# Proteome of human skull bone marrow (1 to 434 of 4345)

Bone marrow was collected from human skull bone at autopsy. The skull marrow is linked to the dura by small channels through which immune cells can pass to the brain's coverings.

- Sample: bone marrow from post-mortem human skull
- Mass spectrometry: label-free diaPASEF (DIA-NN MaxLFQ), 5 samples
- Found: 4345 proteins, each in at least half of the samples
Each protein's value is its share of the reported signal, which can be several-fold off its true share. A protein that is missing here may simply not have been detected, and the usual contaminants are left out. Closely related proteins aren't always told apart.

COL1A2: 5.8%; H2AC21: 2.1%; COL1A1: 1.9%; H4C1: 1.9%; ALB: 1.9%; DEFA1/DEFA3: 1.8%; COL3A1: 1.6%; PRTN3: 1.6%; CA1: 1.4%; HBA1: 1.3%; H2BK1/H2BC5/H2BC1: 0.95%; HBB: 0.76%; ELANE: 0.69%; H2AZ1/H2AZ2: 0.66%; SLC4A1: 0.66%; HBD: 0.59%.
H1-4/H1-3/H1-2: 0.58%; UBA52: 0.58%; ACTB/ACTG1: 0.51%; EPX: 0.48%; RNASE3: 0.48%; SERPINA1: 0.43%; MPO: 0.41%; FABP4: 0.37%; PRDX2: 0.37%; CTSG: 0.37%; H2AC4/H2AC20/H2AC18/…: 0.36%; VIM: 0.35%; H2BC5: 0.33%; PRG2: 0.32%; CAT: 0.31%; S100A8: 0.3%.
APOA1: 0.28%; LTF: 0.27%; IGKV3-20: 0.27%; H3-3A: 0.26%; IGHA1/IGHA2: 0.25%; LGALS1: 0.25%; HSPA1A/HSPA1B: 0.25%; PKM: 0.24%; HP: 0.24%; FGA: 0.24%; GAPDH: 0.24%; HMGB1: 0.24%; GPI: 0.23%; PRDX6: 0.22%; TF: 0.21%; IGHG1: 0.21%.
S100A9: 0.2%; ZBTB20: 0.19%; H1-5: 0.19%; FGB: 0.18%; HYI: 0.18%; KLHDC8B: 0.18%; COL5A1: 0.18%; FTL: 0.18%; TKT: 0.18%; HSPB1: 0.17%; S100A6: 0.17%; H1-0: 0.17%; DCN: 0.17%; LDHA: 0.17%; SMCHD1: 0.16%; ACTBL2: 0.16%.
SNRPGP15/SNRPG: 0.16%; LMNA: 0.16%; ACTG2/ACTA1: 0.16%; A2M: 0.16%; LYZ: 0.16%; STXBP5: 0.16%; STOM: 0.16%; HBG2: 0.16%; C3: 0.15%; VTN: 0.15%; HPX: 0.15%; S100A4: 0.15%; TTR: 0.15%; POTEF/POTEI/POTEJ/…: 0.15%; IGHM: 0.15%; SPTB: 0.15%.
LDHB: 0.14%; BLVRB: 0.14%; AOC3: 0.14%; HSP90AB1: 0.14%; HSP90B1: 0.14%; ANXA2: 0.14%; FBN1: 0.14%; CA2: 0.14%; C1QB: 0.13%; JAK3: 0.13%; UBE2V1/UBE2V2: 0.13%; RPL15: 0.13%; FTH1: 0.13%; FNDC3A: 0.12%, seen in 4 of 5; RPS15A: 0.12%; LGALS3: 0.12%.
MYO1E: 0.12%, seen in 4 of 5; NSFL1C: 0.12%; ATP5F1B: 0.12%; CSTB: 0.12%; CUL3: 0.12%; CLIC1: 0.11%; CAMP: 0.11%; RPS13: 0.11%; CEACAM6: 0.11%; PDIA3: 0.11%; SERPING1: 0.11%; AKR1C3: 0.11%; SPTA1: 0.11%; EEF1G: 0.11%; FTSJ1: 0.11%, seen in 4 of 5; GPD1: 0.11%.
HNRNPU: 0.11%; S100A12: 0.11%; HSPA8: 0.1%; CHAD: 0.1%; GSN: 0.1%; AHSG: 0.1%; EPHX1: 0.1%; PRPS1: 0.1%; SRSF3: 0.1%; H2AC20/H2AC18: 0.1%; RPL10: 0.1%; A1BG: 0.1%; GANAB: 0.098%; EEF1A1P5: 0.097%; SRI: 0.097%; RNF112: 0.097%.
EEA1: 0.096%; PFN1: 0.096%; FGG: 0.095%; MSN: 0.095%; FLNA: 0.094%; FN1: 0.094%; PGD: 0.094%; RPL14: 0.093%; ATP5F1A: 0.093%; SPP1: 0.092%; TPI1: 0.092%; HBG1/HBG2: 0.092%; ALDOA: 0.091%; RPS18: 0.091%; CYB5R3: 0.089%; SELENBP1: 0.088%.
IGHG2: 0.087%; P4HB: 0.087%; MYH9: 0.086%; ENO1: 0.086%; HMGB2: 0.085%; RAN: 0.084%; F2: 0.084%; TBCK: 0.084%; PNP: 0.083%; PEBP1: 0.083%; CRYAB: 0.083%; PSMA1: 0.083%; ORM1: 0.082%; ANK1: 0.081%; COL6A3: 0.08%; RNASE2: 0.08%.
HNRNPA2B1: 0.079%; DDT: 0.079%; VCP: 0.078%; SERPINC1: 0.077%; RPL6: 0.077%; TPM3: 0.077%; RTEL1: 0.076%; PSME1: 0.076%; ANXA4: 0.076%; RPL35A: 0.076%; ANXA5: 0.075%; ALYREF: 0.075%; HSP90AA1: 0.075%; BPGM: 0.074%; RPL8: 0.074%; TPSB2/TPSAB1: 0.074%.
H3-7: 0.074%; ANXA6: 0.073%; CCT8: 0.073%; RPL36: 0.073%; TCP1: 0.072%; AKR1E2: 0.072%; ABCB6: 0.071%; TSPO: 0.071%; SERPINA3: 0.071%; PRELP: 0.071%; GLO1: 0.07%; ACTN4: 0.07%; LCP1: 0.07%; GCA: 0.069%; EEF2: 0.068%; SOD1: 0.068%.
ZNF324: 0.068%, seen in 4 of 5; UBE2O: 0.068%; CD36: 0.067%; BPI: 0.067%; APOB: 0.067%; CYC1: 0.067%; GSTO1: 0.067%; RPS9: 0.067%; CLTC: 0.067%; RAC2/RAC1: 0.066%; IGKV3D-11/IGKV3-11: 0.066%; ATP5F1C: 0.066%; MNDA: 0.065%; TLN1: 0.065%; H2BC17/H2BC20P/H2BC19P/…: 0.065%; LRG1: 0.064%.
COL6A1: 0.064%; KIDINS220: 0.064%; FABP5: 0.064%; RPL35: 0.064%; RPN1: 0.063%; AZU1: 0.063%; ADH1B: 0.063%; LUM: 0.063%; PGK1: 0.062%; RPL19: 0.062%; IGKC: 0.062%; MYH7/MYH6: 0.062%; RPL4: 0.062%; PRDX1: 0.061%; RABL3: 0.061%; SYNPO2: 0.061%.
MRPL38: 0.061%; MYL3: 0.061%; HPRT1: 0.061%; RPL21: 0.061%; HBM: 0.06%; ORM2: 0.06%; DPYSL2: 0.06%; UGP2: 0.06%; HAGH: 0.06%; LCN2: 0.059%; SPP2: 0.058%; NUTF2: 0.058%; FLNC: 0.058%; RPS11: 0.057%; CS: 0.057%; TUFM: 0.057%.
CANX: 0.056%; COL6A2: 0.055%; DPT: 0.055%; MYO7A: 0.055%; TALDO1: 0.055%; ARHGDIB: 0.055%; C4A/C4B: 0.055%; AP2S1: 0.055%; PGLYRP1: 0.055%; CPA3: 0.055%; TNNC2: 0.055%; HNRNPA1: 0.054%; TRAP1: 0.054%; ACTN1: 0.054%; ANXA1: 0.054%; XRCC5: 0.054%.
IFIT3: 0.053%; APOA4: 0.053%; ARPC3: 0.053%; ACP1: 0.053%; ANXA11: 0.052%; ABHD14B: 0.052%; CORO1A: 0.052%; EHD2: 0.051%; ATIC: 0.051%; RPS23: 0.051%; UTRN: 0.051%; RPL10A: 0.051%; RPL7: 0.051%; HADHB: 0.051%; PPIA: 0.051%; RPS4Y1/RPS4X: 0.05%.
KIN: 0.05%, seen in 4 of 5; MYL6: 0.05%; APEH: 0.05%; CTSC: 0.05%; DES: 0.05%; C1QC: 0.05%; CA3: 0.05%; DMTN: 0.048%; LMNB2: 0.048%; HNRNPC: 0.048%; USP14: 0.048%; MACROH2A1: 0.048%; SNRPB/SNRPN: 0.048%; AOC2/AOC3: 0.048%; NPM1: 0.048%; ITGAM: 0.048%.
TUBA3E/TUBA1A: 0.047%; TNS2: 0.047%, seen in 4 of 5; SPTBN1: 0.047%; PRDX3: 0.047%; GC: 0.047%; APOD: 0.047%; CTHRC1: 0.047%; RPL27: 0.047%; CKAP2: 0.046%; NUDCD2: 0.046%; PAFAH1B2: 0.046%; PNRC1: 0.046%; PLIN1: 0.046%; RPS10: 0.046%; MTHFD1: 0.046%; PABPC1/PABPC3: 0.046%.
CLC: 0.046%; CCT2: 0.046%; PLG: 0.045%; METTL15: 0.045%, seen in 3 of 5; THBS1: 0.045%; HNRNPK: 0.045%; ARPC5: 0.045%; EPB42: 0.045%; KNG1: 0.045%; S100A13: 0.044%; PLEC: 0.044%; IQGAP1: 0.044%; RPE: 0.044%; HSPE1: 0.044%; ATP5PO: 0.044%; ACAA2: 0.044%.
SERPINB1: 0.044%; MIPEP: 0.044%; SOD3: 0.044%; ALAD: 0.044%; CAP1: 0.044%; VCL: 0.044%; DHX9: 0.044%; PSMA4: 0.044%; CTSD: 0.043%; GSR: 0.043%; ITGB5: 0.043%; TXNL1: 0.043%; MMP9: 0.043%; HSPA6/HSPA7: 0.043%; LCMT1: 0.042%; RPS25: 0.042%.
ADK: 0.042%; MYO19: 0.042%; PPIB: 0.042%; IGHG4: 0.042%; H1-10: 0.042%; HSPG2: 0.042%; YWHAE: 0.042%; TPP1: 0.042%; CASP8: 0.042%; ATP5PB: 0.042%; IGLV7-46/IGLV7-43: 0.041%; CMA1: 0.041%; UQCRC1: 0.041%; NCL: 0.041%; LAMP2: 0.041%; G6PD: 0.041%.
CKM: 0.041%; MX1: 0.041%; TAGLN2: 0.041%; SRSF7: 0.041%; PARK7: 0.04%; HSPA5: 0.04%; VAC14: 0.04%; PRKACA/PRKACB: 0.04%; HSPD1: 0.04%; FCGRT: 0.04%; PDCD10: 0.04%; UROD: 0.039%; CCT7: 0.039%; LIPE: 0.039%; MYO1C: 0.039%; RPL24: 0.039%.
ENPEP: 0.039%; RPS14: 0.039%; AP2M1: 0.039%; MIF: 0.039%; TUBA1A: 0.038%; IDH2: 0.038%; TGFBI: 0.038%; UQCRC2: 0.038%; NID1: 0.038%; F13A1: 0.038%; CFL1: 0.038%; NME1: 0.038%; STIP1: 0.038%; PSMB2: 0.038%; IMPDH1: 0.038%; SPTAN1: 0.038%.
AKR1A1: 0.038%; CYFIP1/CYFIP2: 0.038%; DIAPH1: 0.038%; RACK1: 0.038%; SERPINH1: 0.038%; CCT3: 0.037%; CPNE3: 0.037%; GLUD1: 0.037%; RAB14: 0.037%; CCT5: 0.037%; ITIH2: 0.037%; IGLL5: 0.037%; AHCY: 0.036%; OTUB1: 0.036%; RPL30: 0.036%; PRDX5: 0.036%.
TPP2: 0.036%; AKR1B1: 0.036%; HTRA1: 0.036%; VWF: 0.036%; LRRK2: 0.036%; IGHV3OR16-12: 0.036%; HMBS: 0.036%; SSR1: 0.036%; SETX: 0.036%; HMGN2: 0.036%; IDH1: 0.036%; SCCPDH: 0.036%; POR: 0.036%; AMBP: 0.035%; TXN: 0.035%; PSMD7: 0.035%.
PKLR: 0.035%; FBLL1/FBL: 0.035%; EMILIN1: 0.035%; NSF: 0.035%; RPL27A: 0.035%; ACAT1: 0.035%; DNAJA1: 0.035%; TUBB: 0.035%; CYBA: 0.035%; BLVRA: 0.035%; TXNDC5: 0.035%; CLTCL1/CLTC: 0.035%; VPS35: 0.035%; CAPN1: 0.035%; ATP6V1A: 0.035%; PSMB6: 0.035%.
CALR: 0.035%; VAT1: 0.035%.

Type I and III collagens rank at the top, showing that bone fragments were carried along with the marrow cells. Histones, neutrophil granule proteins (defensins, myeloblastin, neutrophil elastase) and eosinophil proteins (eosinophil peroxidase, eosinophil cationic protein, bone marrow proteoglycan) reflect granulocyte production. Red-cell proteins such as hemoglobins, carbonic anhydrase 1 and band 3 are also abundant.